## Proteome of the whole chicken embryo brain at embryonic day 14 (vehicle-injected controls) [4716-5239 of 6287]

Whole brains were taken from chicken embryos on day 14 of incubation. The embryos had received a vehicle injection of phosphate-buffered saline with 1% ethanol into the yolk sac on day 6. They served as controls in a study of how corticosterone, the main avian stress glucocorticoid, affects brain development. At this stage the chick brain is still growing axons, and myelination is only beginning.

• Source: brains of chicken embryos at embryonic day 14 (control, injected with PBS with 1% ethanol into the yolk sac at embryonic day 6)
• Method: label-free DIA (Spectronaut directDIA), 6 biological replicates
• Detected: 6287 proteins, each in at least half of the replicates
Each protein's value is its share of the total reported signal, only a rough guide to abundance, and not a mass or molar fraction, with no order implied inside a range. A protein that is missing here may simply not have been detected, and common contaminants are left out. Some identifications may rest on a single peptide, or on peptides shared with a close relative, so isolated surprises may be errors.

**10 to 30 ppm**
A0A1L1RT72 (N-acetylglucosaminyldiphosphodolichol N-acetylglucosaminyltransferase); A0A8V0XAD5 (DUF4536 domain-containing protein); A0A8V0YGK7 (RRM domain-containing protein); A0A8V0YRS3 (L27 domain-containing protein); A0A8V0Z1A2 (Macro domain-containing protein); A0A8V0ZMG7 (GIT ArfGAP 2); A0A8V1A410 (Death domain-containing protein); AAMP (Angio associated migratory cell protein); ABCG2 (ATP binding cassette subfamily G member 2 (Junior blood group)); ADCY9 (Adenylate cyclase 9); ADGRB2 (Adhesion G protein-coupled receptor B2); ADPRH (ADP-ribosylarginine hydrolase); AK6 (Adenylate kinase isoenzyme 6); AKR1B10 (Aldo-keto reductase family 1 member B10); ALDH3B2 (Aldehyde dehydrogenase); ALS2 (Alsin Rho guanine nucleotide exchange factor ALS2); AMER1 (APC membrane recruitment protein 1); ANAPC2 (Anaphase-promoting complex subunit 2); ANKIB1 (RBR-type E3 ubiquitin transferase); ANKRD10 (Ankyrin repeat domain-containing protein 10); ANO10 (Anoctamin); APBB2 (Amyloid beta precursor protein binding family B member 2); ARPC5L (Actin-related protein 2/3 complex subunit 5); ATAD2B (ATPase family AAA domain containing 2B); ATP23 (Mitochondrial inner membrane protease ATP23); ATRNL1 (Attractin like 1); BAG3 (BAG cochaperone 3); BCL7B (BAF chromatin remodeling complex subunit BCL7B); BCS1L (Mitochondrial chaperone BCS1).
BLOC1S1 (Biogenesis of lysosome-related organelles complex 1 subunit 1); BMERB1 (BMERB domain containing 1); BMP2K (BMP2 inducible kinase); BMPR1A (receptor protein serine/threonine kinase); BNIP3L (BCL2 interacting protein 3 like); C21orf59 (C21orf59 homolog); C2H6orf52 (tRNA selenocysteine-associated protein 1); C5orf24 (Chromosome 5 open reading frame 24); CACNA2D3 (Calcium voltage-gated channel auxiliary subunit alpha2delta 3); CCDC12 (Coiled-coil domain containing 12); CCM2 (CCM2 scaffolding protein); CDC16 (Cell division cycle 16); CDK17 (Cyclin dependent kinase 17); CDKL5 (Cyclin dependent kinase like 5); CERS4 (CERS4 synthase); CETN2 (Centrin 2); CFDP1 (Craniofacial development protein 1); CHURC1 (Protein Churchill); CLEC3B (C-type lectin domain family 3 member B); COG4 (Conserved oligomeric Golgi complex subunit 4); COMMD8 (COMM domain containing 8); COX15 (COX15, cytochrome c oxidase assembly homolog); CROT (Carnitine O-octanoyltransferase); CRTAP (Cartilage-associated protein); CRYAB (Alpha-crystallin B chain); CRYL1 (Crystallin lambda 1); CTDP1 (RNA polymerase II subunit A C-terminal domain phosphatase); DCHS1 (Cadherin domain-containing protein); DCP1B (5'-(N(7)-methylguanosine 5'-triphospho)-[mRNA] hydrolase).
DDX18 (ATP-dependent RNA helicase); DENND2A (DENN domain containing 2A); DFFA (DNA fragmentation factor subunit alpha); DLGAP1 (DLG associated protein 1); DPF3 (Double PHD fingers 3); DPH1 (2-(3-amino-3-carboxypropyl)histidine synthase subunit 1); EFNA2 (Ephrin-A2); ELOVL2 (Elongation of very long chain fatty acids protein); EXD2 (Exonuclease 3'-5' domain containing 2); EXOC6 (Exocyst complex component); EXOSC1 (Exosome component 1); EXOSC2 (Ribosomal RNA-processing protein 4); FAM234B (Protein FAM234B); FASTKD2 (FAST kinase domains 2); FBLN2 (Fibulin 2); FBLN5 (Fibulin 5); FBXL20 (F-box and leucine rich repeat protein 20); FBXO45 (F-box/SPRY domain-containing protein 1); FBXO7 (F-box protein 7); FZD7/FZD2 (Frizzled-7); GABRA2 (Gamma-aminobutyric acid receptor subunit alpha-2); GALK2 (Galactokinase 2); GCOG8 (Conserved oligomeric Golgi complex subunit 8); GDAP2 (Ganglioside induced differentiation associated protein 2); GLB1L2 (Beta-galactosidase); GLT8D1 (Glycosyltransferase 8 domain containing 1); GRM4 (Glutamate metabotropic receptor 4); GTF2E1 (General transcription factor IIE subunit 1); HEPH (Hephaestin).
HNMT (Histamine N-methyltransferase); HOMER2 (Homer scaffold protein 2); INTS5 (Integrator complex subunit 5); IRAK2 (Interleukin 1 receptor associated kinase 2); ISY1 (ISY1 splicing factor homolog); ITGA3 (Integrin subunit alpha 3); ITGA9 (Integrin subunit alpha 9); KCTD4 (Potassium channel tetramerization domain containing 4); KIAA0319 (KIAA0319); KIAA0513 (KIAA0513); LARGE1 (Xylosyl- and glucuronyltransferase LARGE1); LARS2 (leucine--tRNA ligase); LCLAT1 (Lysocardiolipin acyltransferase 1); LIPA (Lipase); LOC101750560 (non-specific serine/threonine protein kinase); LOC101751687 (SHANK associated RH domain interactor); LOC107050995 (Neuralized E3 ubiquitin protein ligase 4); LOC121106448 (SLIT and NTRK like family member 2); LOC121108220 (Mothers against decapentaplegic homolog); LOC425607 (Collagen beta(1-O)galactosyltransferase 1); LOC770392 (Cytosolic 5'-nucleotidase 1A); LRFN1 (Leucine rich repeat and fibronectin type III domain containing 1); Lrrn1 (Leucine-rich repeat neuronal 1); LRSAM1 (Leucine rich repeat and sterile alpha motif containing 1); LYRM4 (LYR motif containing 4); MAL2 (Mal, T-cell differentiation protein 2); MAN1B1 (alpha-1,2-Mannosidase); MAN2A2 (Mannosidase alpha class 2A member 2); MAP3K4 (Mitogen-activated protein kinase kinase kinase 4).
MCF2L2 (MCF.2 cell line derived transforming sequence-like 2); MED15 (Mediator of RNA polymerase II transcription subunit 15); METTL10 (EEF1A lysine methyltransferase 2); METTL9 (Protein-L-histidine N-pros-methyltransferase); MIB1 (RING-type E3 ubiquitin transferase); MIB2 (RING-type E3 ubiquitin transferase); MIOS (Meiosis regulator for oocyte development); MLC1 (Modulator of VRAC current 1); MLLT11 (Protein AF1q); MOB1A (MOB kinase activator 1A); MON1A (Vacuolar fusion protein MON1 homolog A); MPP7 (MAGUK p55 subfamily member 7); MRPL32 (Mitochondrial ribosomal protein L32); MRPL47 (Large ribosomal subunit protein uL29m); MRPS6 (Small ribosomal subunit protein bS6m); MUC5B (Mucin-5B); NABP2 (Nucleic acid binding protein 2); NCAPD2 (Condensin complex subunit 1); NFXL1 (Nuclear transcription factor, X-box binding like 1); NISCH (Nischarin); NOC4L (Nucleolar complex protein 4 homolog); NPAS3 (Neuronal PAS domain protein 3); NR2E1 (Nuclear receptor subfamily 2 group E member 1); NRIP2 (Nuclear receptor interacting protein 3); NTRK3 (NT-3 growth factor receptor); P3H1 (Prolyl 3-hydroxylase 1); PANK2 (Pantothenate kinase 2); PCIF1 (Phosphorylated CTD interacting factor 1); PCMTD2 (Protein-L-isoaspartate O-methyltransferase domain-containing protein 2).
PCYT1A (choline-phosphate cytidylyltransferase); PES1 (Pescadillo homolog); PGBD5 (PiggyBac transposable element derived 5); PHKA2 (Phosphorylase b kinase regulatory subunit); PHLDB1 (Pleckstrin homology like domain family B member 1); PI4K2A (Phosphatidylinositol 4-kinase type 2); PLPP1 (Phospholipid phosphatase 1); PLXND1 (Plexin D1); PNO1 (RNA-binding protein PNO1); PNOC (Prepronociceptin); POLR1E (RNA polymerase I subunit E); POT1 (Protection of telomeres protein 1); PPIF (Peptidyl-prolyl cis-trans isomerase); PPP1R13B (SH3 domain-containing protein); PREX1 (Phosphatidylinositol-3,4,5-trisphosphate dependent Rac exchange factor 1); PROCA1 (Phospholipase A2 domain-containing protein); PSRC1 (G2 and S phase-expressed protein 1 N-terminal domain-containing protein); PTDSS2 (Phosphatidylserine synthase); PTPN1 (protein-tyrosine-phosphatase); PTPRK (protein-tyrosine-phosphatase); PTPRN (Protein tyrosine phosphatase receptor type N); PWP2 (PWP2 small subunit processome component); RAPGEF6 (Rap guanine nucleotide exchange factor 6); RCL1 (RNA terminal phosphate cyclase like 1); RET (Ret proto-onco); RICTOR (RPTOR independent companion of MTOR complex 2); RINT1 (RAD50 interactor 1); RNF130 (Ring finger protein 130); RNF175 (Ring finger protein 121).
RNF214 (Ring finger protein 214); RTN4R (Reticulon 4 receptor); SC5D (Sterol-C5-desaturase); SCIN (Scinderin); SDF2 (Stromal cell derived factor 2); SEPTIN12 (Septin 12); SERINC1 (Serine incorporator 1); SH2B1 (SH2B adaptor protein 2); SIN3B (SIN3 transcription regulator family member B); SIPA1 (Signal-induced proliferation-associated 1); SIPA1L1 (Signal induced proliferation associated 1 like 1); SIRPA (Signal-regulatory protein alpha); SLC15A2 (Solute carrier family 15 member 2); SLC19A1 (Reduced folate transporter); SLC20A2 (Phosphate transporter); SLC25A10 (Mitochondrial dicarboxylate carrier); SLC35B1 (Solute carrier family 35 member B1); SLC39A10 (Solute carrier family 39 member 10); SLC4A2 (Anion exchange protein); SLC9A7 (Sodium/hydrogen exchanger); SLIT1 (Slit guidance ligand 1); SMG6 (SMG6 nonsense mediated mRNA decay factor); SMG7 (Nonsense-mediated mRNA decay factor); SMOC1 (SPARC related modular calcium binding 1); SMPD1 (Sphingomyelin phosphodiesterase 1); SMPDL3B (Acid sphingomyelinase-like phosphodiesterase); SMYD2 (N-lysine methyltransferase SMYD2); SNX11 (Sorting nexin 11); SP1 (Sp1 transcription factor).
SPTBN2 (Spectrin beta chain); SSBP2 (Single stranded DNA binding protein 2); STX18 (Syntaxin-18); SUMO3 (Small ubiquitin-related modifier 3); SYT12 (Synaptotagmin 12); SZRD1 (SUZ RNA-binding domain-containing); TAF7 (TATA-box binding protein associated factor 7); TATDN1 (TatD DNase domain containing 1); TBC1D14 (TBC1 domain family member 14); TBP (TATA-box-binding protein); THOC7 (THO complex subunit 7 homolog); TMEM53 (Transmembrane protein 53); TMTC3 (dolichyl-phosphate-mannose--protein mannosyltransferase); TMTC4 (dolichyl-phosphate-mannose--protein mannosyltransferase); TNRC6A (Trinucleotide repeat containing adaptor 6A); TNRC6C (Trinucleotide repeat containing adaptor 6C); TOMM40L (Uncharacterized protein); TOR1AIP1 (Torsin 1A interacting protein 1); TRAM1L1 (Translocating chain-associated membrane protein); TRDMT1 (tRNA aspartic acid methyltransferase 1); TRIM47 (Tripartite motif-containing protein 47); TRIP4 (Thyroid hormone receptor interactor 4); TRMT10C (tRNA methyltransferase 10 homolog C); TTBK1 (Tau tubulin kinase 1); TYMS (Thymidylate synthase); TYW5 (tRNA wybutosine-synthesizing protein 5); UCK2 (uridine/cytidine kinase); USP25 (Ubiquitin specific peptidase 25); UTRN (Utrophin).
VEZT (Vezatin); VSTM2B (V-set and transmembrane domain containing 2B); VWF (von Willebrand factor); WDTC1 (WD and tetratricopeptide repeats 1); WFS1 (Wolframin ER transmembrane glycoprotein); YIF1B (Protein YIF1); YIPF1 (Protein YIPF); ZCCHC17 (Zinc finger CCHC domain-containing protein 17); ZFAND5 (Zinc finger AN1-type containing 5); ZFYVE1 (Zinc finger FYVE-type containing 1); ZNF521 (Zinc finger protein 521); ZZEF1 (Zinc finger ZZ-type and EF-hand domain containing 1).

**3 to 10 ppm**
A0A8V0X0D1 (Uncharacterized protein); A0A8V0X5A6 (MCM N-terminal domain-containing protein); A0A8V0XAG9 (Histone acetyltransferase); A0A8V0XKN9 (SH3 domain-containing protein); A0A8V0XVT2 (Sterile alpha motif domain containing 4B); A0A8V1A9P7 (CP2J2 protein); A0A8V1AGI5 (F11 receptor); AAMDC (Adiposis associated, Mth938 domain containing); AAR2 (Protein AAR2 homolog); AARS2 (Alanine--tRNA ligase); ABCB7 (ATP binding cassette subfamily B member 7); ABCG4 (ATP binding cassette subfamily G member 4); ACOT8 (Acyl-CoA thioesterase 8); ACOX3 (Acyl-coenzyme A oxidase); ACSF3 (Acyl-CoA synthetase family member 3); ACSS1A (Acetyl-coenzyme A synthetase); ACTR6 (Actin-related protein 6); ADAR (Adenosine deaminase RNA specific); ADGRG1 (Adhesion G-protein coupled receptor G1); AGPAT4 (1-acylglycerol-3-phosphate O-acyltransferase 4); ALMS1 (ALMS motif domain-containing protein); AMFR (Autocrine motility factor receptor); AMT (Aminomethyltransferase, mitochondrial); ANAPC7 (Anaphase promoting complex subunit 7); ANKRD13B (Ankyrin repeat domain 13B); ANO8 (Anoctamin); APLF (Aprataxin and PNKP like factor).
APLNR2 (Apelin receptor 2); ARHGAP44 (Rho GTPase activating protein 44); ARHGEF10 (Rho guanine nucleotide exchange factor 10); ARHGEF9 (Rho guanine nucleotide exchange factor 9); ARMH4 (Armadillo like helical domain containing 4); ARNT2 (Aryl hydrocarbon receptor nuclear translocator 2); ARPP21 (cAMP regulated phosphoprotein 21); ARRDC1 (Arrestin domain containing 1); AS3MT (Arsenite methyltransferase); ATP11B (Phospholipid-transporting ATPase); ATXN10 (Ataxin-10); B4GALNT4 (Beta-1,4-N-acetylgalactosaminyltransferase); BACE1 (Beta-secretase 1); BAG5 (BCL2 associated athano 5); BEND5 (BEN domain containing 5); BICD2 (BICD cargo adaptor 2); BMPR2 (receptor protein serine/threonine kinase); BNIP1 (BCL2 interacting protein 1); BRAP (BRCA1 associated protein); CAPG (Capping actin protein, gelsolin like); CASC3 (Protein CASC3); CCDC85C (Coiled-coil domain containing 85C); CD151 (Tetraspanin); CDH20 (Cadherin-20); CDK19 (Cyclin dependent kinase 19); CELF5 (CUGBP Elav-like family member 5); CERS6 (Ceramide synthase 6).
CLPTM1L (Lipid scramblase CLPTM1L); CLSTN2 (Calsyntenin 2); COG2 (Conserved oligomeric Golgi complex subunit 2); COG3 (Conserved oligomeric Golgi complex subunit 3); COIL (Coilin); COQ7 (5-demethoxyubiquinone hydroxylase, mitochondrial); COX14 (COX14, cytochrome c oxidase assembly factor); CRHR1 (Corticotropin-releasing factor receptor 1); CTBPL (C-terminal binding protein-like); CTBS (Chitobiase); CTCF (Transcriptional repressor CTCF); CTDSPL2 (CTD small phosphatase-like protein 2); DAB1 (DAB1, reelin adaptor protein); DCK (Deoxycytidine kinase); DDA1 (DET1- and DDB1-associated protein 1); DNAJC17 (DnaJ heat shock protein family (Hsp40) member C17); DNTTIP2 (Deoxynucleotidyltransferase terminal interacting protein 2); DOLPP1 (Dolichyldiphosphatase); DPF1 (Zinc finger protein neuro-d4); DPH2 (2-(3-amino-3-carboxypropyl)histidine synthase subunit 2); EIF4ENIF1 (Eukaryotic translation initiation factor 4E nuclear import factor 1); ELL (Elongation factor for RNA polymerase II); ELN (Elastin); EPG5 (Ectopic P-granules autophagy protein 5 homolog); FAM110B (Family with sequence similarity 110 member B); FAM134B (Reticulophagy regulator 1); FAM135A (Family with sequence similarity 135 member A).
FAM20C (FAM20C golgi associated secretory pathway kinase); FIG4 (FIG4 phosphoinositide 5-phosphatase); FNBP4 (Formin binding protein 4); FRMD8 (FERM domain-containing protein); FRYL (FRY like transcription coactivator); FYTTD1 (UAP56-interacting factor); GDPD5 (Glycerophosphodiester phosphodiesterase domain-containing protein 5); GLCCI1 (Glucocorticoid induced 1); GLMN (Glomulin, FKBP associated protein); GLRA2 (Glycine receptor alpha 2); GNE (Glucosamine (UDP-N-acetyl)-2-epimerase/N-acetylmannosamine kinase); GPALPP1 (GPALPP motifs containing 1); GPC2 (Glypican-5); GRID1 (Glutamate receptor); GTF2H2 (Uncharacterized protein); GTF2I (General transcription factor IIi); GTPBP4 (GTP binding protein 4); HABP4 (Intracellular hyaluronan-binding protein 4); HACD2 (Very-long-chain (3R)-3-hydroxyacyl-CoA dehydratase); HDHD5 (Haloacid dehalogenase like hydrolase domain containing 5); HIST1H101 (Histone H1.01); HMOX1 (Heme oxygenase 1); HMP19 (HMP19 protein); HS6ST2 (Heparan-sulfate 6-O-sulfotransferase 2); HSPB1 (Heat shock protein beta-1); IGFBP2 (Insulin like growth factor binding protein 2); IGSF11 (Immunoglobulin superfamily member 11).
INSIG1 (Insulin-induced gene 1 protein); IQSEC3 (IQ motif and Sec7 domain ArfGEF 3); IREB2 (Iron-responsive element-binding protein 2); IRF6 (Interferon regulatory factor 6); JAKMIP2 (Janus kinase and microtubule interacting protein 2); JUND (Transcription factor JunD); KCNAB2 (Voltage-gated potassium channel subunit beta-2); KCTD2 (Potassium channel tetramerization domain containing 2); KIAA1429 (Vir like m6A methyltransferase associated); KPNA5 (Importin subunit alpha); KYAT1 (Kynurenine aminotransferase 1); LAMA1 (Laminin subunit alpha 1); LMBRD2 (G-protein coupled receptor-associated protein LMBRD2); LMCD1 (LIM and cysteine rich domains 1); LOC100858647 (Beta-microseminoprotein); LOC100859468 (Uncharacterized protein); LOC101749175 (Transmembrane protein 211); LOC101749299 (Programmed cell death protein 4); LOC107054133 (SLIT and NTRK like family member 3); LOC121106455 (Ataxin 1); LOC121106916 (Death domain-associated protein 6); LOC121108905 (N-acetyltransferase domain-containing protein); LOC121111906 (General transcription factor IIIC subunit 4); LOC425347 (C2H2-type domain-containing protein); LOC427439 (Nipped-B protein); LPAR1 (Lysophosphatidic acid receptor 1); LRRC73 (Leucine rich repeat containing 73).
LRRC8C (Leucine rich repeat containing 8 VRAC subunit C); LY6E (Lymphocyte antigen 6E); MAF1 (Repressor of RNA polymerase III transcription MAF1 homolog); MARCH1 (Membrane associated ring-CH-type finger 1); MAT1A (S-adenosylmethionine synthase); MED14 (Mediator of RNA polymerase II transcription subunit 14); MED17 (Mediator of RNA polymerase II transcription subunit 17); MED23 (Mediator of RNA polymerase II transcription subunit 23); METTL3 (Methyltransferase 3, N6-adenosine-methyltransferase complex catalytic subunit); MIGA2 (Mitoguardin 2); MMAB (Metabolism of cobalamin associated B); MPHOSPH8 (M-phase phosphoprotein 8); MRM1 (rRNA methyltransferase 1, mitochondrial); MRPS18A (Mitochondrial ribosomal protein S18A); MRPS2 (Mitochondrial ribosomal protein S2); MRPS21 (Mitochondrial ribosomal protein S21); MSANTD2 (Myb/SANT-like DNA-binding domain-containing protein 2); MTHFD2L (methenyltetrahydrofolate cyclohydrolase); MTIF2 (Mitochondrial translational initiation factor 2); NAV3 (Neuron navigator 3); NCBP3 (Nuclear cap-binding protein subunit 3); NCOA7 (Nuclear receptor coactivator 7); NDOR1 (NADPH-dependent diflavin oxidoreductase 1); NDUFAF7 (Protein arginine methyltransferase NDUFAF7); NECTIN3 (Nectin cell adhesion molecule 3); NFIB (Nuclear factor 1 B-type); NKIRAS2 (NF-kappa-B inhibitor-interacting Ras-like protein 2).
NKRF (NFKB repressing factor); NOCT (Nocturnin); NOL11 (Nucleolar protein 11); NPTX1 (Neuronal pentraxin 1); NTNG2 (Netrin G2); NUP42 (Nucleoporin NUP42); NXT2 (NTF2-related export protein 2); OGFRL1 (Opioid growth factor receptor like 1); OLFM2 (Olfactomedin 2); OXR1 (Oxidation resistance 1); P4HA2 (Prolyl 4-hydroxylase subunit alpha 2); P81475 (Complement factor B-like protease); PCDH8 (Protocadherin 8); PCMTD1 (Protein-L-isoaspartate O-methyltransferase domain-containing protein 1); PDE10A (Phosphodiesterase); PDE1A (Phosphodiesterase); PDE4B (Phosphodiesterase); PDE5A (Phosphodiesterase); PDGFRA (Platelet-derived growth factor receptor alpha); PDZD11 (PDZ domain-containing protein 11); PDZD2 (PDZ domain containing 2); PDZD8 (PDZ domain containing 8); PFKFB2 (6-phosphofructo-2-kinase/fructose-2,6-biphosphatase 2); PGGT1B (Geranylgeranyl transferase type-1 subunit beta); PHF12 (PHD finger protein 12); PHF3 (PHD finger protein 3); PHLDA1 (Pleckstrin homology like domain family A member 1).
PITPNM3 (PITPNM family member 3); PLA2G15 (Phospholipase A2 group XV); POLR2J (DNA-directed RNA polymerase RBP11-like dimerisation domain-containing protein); POMK (Protein O-mannose kinase); POU3F2 (POU domain protein); PPIC (Peptidyl-prolyl cis-trans isomerase); PPL (Periplakin); PRKX (Protein kinase X-linked); PRR18 (Proline rich 18); PRTFDC1 (Phosphoribosyl transferase domain containing 1); PTP4A1 (Protein tyrosine phosphatase type IVA, member 1); PTPMT1 (Protein tyrosine phosphatase, mitochondrial 1); PTS (6-pyruvoyl tetrahydrobiopterin synthase); PWWP2A (PWWP domain containing 2A); QPCT (glutaminyl-peptide cyclotransferase); QSOX2 (Sulfhydryl oxidase); R3HDM2 (R3H domain containing 2); RARS2 (arginine--tRNA ligase); RBM27 (RNA binding motif protein 27); RCAN3 (Calcipressin-3); RELA (Transcription factor p65); RIN2 (Ras and Rab interactor 2); RIOX1 (Ribosomal oxygenase 1); RIPK1 (Receptor interacting serine/threonine kinase 1); RNF141 (RING finger protein 141); ROR2 (Receptor tyrosine kinase like orphan receptor 2); RP9 (Retinitis pigmentosa 9 protein).
RPS6KA (Ribosomal protein S6 kinase 2 alpha); RPS6KB1 (Ribosomal protein S6 kinase); RPS6KC1 (non-specific serine/threonine protein kinase); RYBP (RING1 and YY1 binding protein); SAMD4A (Sterile alpha motif domain containing 4A); SAP130 (Histone deacetylase complex subunit SAP130); SEC14L2 (SEC14-like protein 2); SELENOW (Selenoprotein W); SGCE (Sarcoglycan epsilon); SH3RF3 (RING-type E3 ubiquitin transferase); SHISA6 (Shisa family member 6); SIAH1 (E3 ubiquitin-protein ligase); SLC25A17 (Solute carrier family 25 member 17); SLC2A13 (Solute carrier family 2 member 13); SLC44A5 (Choline transporter-like protein); SLC5A3 (Solute carrier family 5 member 3); SMC1B (Structural maintenance of chromosomes protein); SNRNP27 (U4/U6.U5 small nuclear ribonucleoprotein 27 kDa protein); SNX13 (Sorting nexin 13); SPATA20 (Spermatogenesis associated 20); SPG21 (Maspardin); SPIRE1 (Spire type actin nucleation factor 1); SS2R (Somatostatin receptor type 2); ST8SIA2 (ST8 alpha-N-acetyl-neuraminide alpha-2,8-sialyltransferase 2); STAMBPL1 (STAM binding protein like 1); STEAP3 (STEAP3 metalloreductase); STK38L (Serine/threonine kinase 38 like).
STK39 (non-specific serine/threonine protein kinase); STRADA (STE20-related kinase adapter protein alpha); SUPV3L1 (ATP-dependent RNA helicase SUPV3L1, mitochondrial); TANGO2 (Transport and golgi organization 2 homolog); TAOK3 (TAO kinase 3); TBPL1 (TATA box-binding protein-like 1); TCEB3 (Elongin-A); TCF25 (Transcription factor 25); TFAP2B (Transcription factor AP-2 beta); TGM3 (Transglutaminase 3); THL (Biopterin-dependent aromatic amino acid hydroxylase family profile domain-containing protein); TMCC1 (Transmembrane and coiled-coil domain family 1); TMCC3 (Transmembrane and coiled-coil domain family 3); TMF1 (TATA element modulatory factor 1); TMLHE (Trimethyllysine dioxygenase, mitochondrial); TNRC6B (Trinucleotide repeat containing adaptor 6B); TRHDE (Thyrotropin releasing hormone degrading enzyme); TSPAN17 (Tetraspanin); TSPAN2 (Tetraspanin); TTC27 (Tetratricopeptide repeat protein 27); TTC38L (Tetratricopeptide repeat protein 38); TUBGCP5 (Gamma-tubulin complex component); UBASH3B (Ubiquitin associated and SH3 domain containing B); UBE2G1 (Ubiquitin conjugating enzyme E2 G1); USP48 (Ubiquitin carboxyl-terminal hydrolase 48); USP6 (Ubiquitin carboxyl-terminal hydrolase 48); VASH1 (Vasohibin 1).
VPS13D (Vacuolar protein sorting 13 homolog D); WDR19 (WD repeat domain 19); XYLB (Xylulose kinase); YPEL5 (Protein yippee-like); ZCRB1 (Zinc finger CCHC-type and RNA-binding motif-containing protein 1); ZDHHC8 (Palmitoyltransferase); ZFAND1 (Zinc finger AN1-type containing 1); ZMAT2 (Zinc finger matrin-type 2); ZMAT4 (Zinc finger matrin-type 4); ZMYND11 (Zinc finger MYND-type containing 11).